Scn7a (Sodium channel protein type 7 subunit alpha), Mus musculus

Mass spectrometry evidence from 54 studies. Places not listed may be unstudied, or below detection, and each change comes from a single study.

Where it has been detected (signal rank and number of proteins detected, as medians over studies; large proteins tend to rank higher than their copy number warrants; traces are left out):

• skeletal muscle endothelial cells; rank 180 of 810 (1 study)
• lung endothelial cells; rank 270 of 900 (1 study)
• superior mesenteric artery; rank 520 of 2400 (1 study)
• subcutaneous adipose tissue; rank 1000 of 8700 (1 study)
• lung; rank 940 of 6000 (14 studies, middle half 400 to 1400)
• heart endothelial cells; rank 390 of 820 (1 study)
• visceral adipose tissue; rank 1500 of 8700 (1 study)
• back skin dermis; rank 960 of 1900 (1 study)
• colon; rank 2400 of 7500 (3 studies, 2400 to 2500)
• ear dermis; rank 1300 of 2000 (1 study)
• lung neutrophils; rank 1900 of 3800 (1 study)
• gonadal white adipocytes; rank 2800 of 7600 (1 study)
• subcutaneous white adipose tissue; rank 2600 of 6100 (1 study)
• cardiomyocytes; rank 2500 of 5500 (1 study)
• adipose tissue; rank 2800 of 6500 (1 study)
• large intestine; rank 3100 of 7300 (1 study)
• circle of Willis; rank 2400 of 4000 (1 study)
• glomerular endothelial cells; rank 2400 of 4000 (1 study)
• heart; rank 2800 of 4800 (5 studies, 2000 to 4100)
• right atrium; rank 3000 of 5500 (1 study)
• aorta; rank 2700 of 4600 (2 studies, 2700 to 2800)
• gonadal adipose tissue; rank 3200 of 6400 (1 study)
• right ventricle; rank 2900 of 4900 (1 study)
• thoracic aorta; rank 3700 of 7900 (1 study)
• small intestine; rank 3500 of 6900 (1 study)
• retina; rank 3500 of 6300 (2 studies, 1900 to 5000)
• pancreatic islets; rank 3400 of 5500 (1 study)
• stomach; rank 4000 of 7700 (3 studies, 3000 to 5100)
• heart left ventricle; rank 3300 of 5100 (2 studies, 3200 to 3400)
• intestine; rank 4200 of 7800 (2 studies, 4000 to 4300)
• left atrium; rank 3500 of 5500 (1 study)
• proximal colon; rank 3700 of 5900 (1 study)
• cancer-associated fibroblasts; rank 3700 of 5500 (1 study)
• brain; rank 5700 of 8900 (2 studies, 4500 to 6900)
• fibroblasts; rank 5400 of 7900 (1 study)

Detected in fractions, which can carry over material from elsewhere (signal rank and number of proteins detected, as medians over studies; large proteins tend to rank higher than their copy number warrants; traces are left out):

• lung, integral membranes; rank 100 of 2200 (1 study)
• urinary bladder, integral membranes; rank 300 of 1800 (1 study)
• lung, insoluble fraction; rank 470 of 2000 (1 study)
• lung, nuclear extract; rank 930 of 7400 (1 study)

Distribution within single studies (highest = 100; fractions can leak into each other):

• right atrium 100, left atrium 65, right ventricle 46, left ventricle 7
• lung 100, subcutaneous white adipose tissue 24, stomach 22, large intestine 20, down to spleen 9

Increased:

• distal colon of mice; treated vs untreated: 1.6-fold (n=8)
• kidney of C57BL/6J mice; 4 weeks vs 1 week of age: 1.9-fold (n=10)
• kidney of mice with hepatocyte-specific Uox deletion and control mice; liver-specific Uox knockout vs control: 1.7-fold (n=6)

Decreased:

• splenic follicular B cells from mice, sorted and activated in culture with anti-IgM and IL-4 for 24 h; Myc knockout vs control: quantified only in Control (n=3)
• adipocyte-derived extracellular vesicles from epididymal white adipose tissue of male C57BL/6J mice, isolated by ultracentrifugation; obese vs lean mice, ultracentrifugation-isolated AdEVs: 2.8-fold (n=4)
• brain of C57BL/6J mice; 4 weeks vs 1 week of age: 2.4-fold (n=9)
• interscapular brown adipose tissue of mice; high-fat diet vs normal chow diet: 1.6-fold (n=4)
• right ventricle of adult mice; high-fat diet, L-NAME and chronic hypoxia vs standard chow diet: 1.5-fold (n=4)

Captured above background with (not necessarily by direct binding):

• chromatin immunoprecipitates from formaldehyde-crosslinked lung of C57BL/6N mice; HOXA5 pull-down vs IgG control: quantified only in HOXA5 (n=4)

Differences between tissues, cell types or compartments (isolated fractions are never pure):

• Mus musculus; cranial vs spinal motor neurons, both untreated at 0 h: 3-fold higher (n=2)
• heart tissue of mice; left atrium vs left ventricle: 5.6-fold higher (n=3)
• Mus musculus nuclear extract; lung vs liver, ZT7: quantified only in Lung ZT7 (n=3)
• heart tissue of mice; right atrium vs right ventricle: 2.2-fold higher (n=3)